**gluD (Glutamate dehydrogenase) in Clostridioides difficile [Q18CS0]**

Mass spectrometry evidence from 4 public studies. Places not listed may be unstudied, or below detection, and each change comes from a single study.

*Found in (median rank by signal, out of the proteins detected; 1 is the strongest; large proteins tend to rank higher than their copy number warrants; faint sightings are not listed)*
cultured cells (Clostridioides difficile with Agathobacter rectalis): #8 of 1700 (1 study)
cultured cells: #45 of 1600 (3 studies, 6 to 70)
spores: #66 of 1100 (1 study)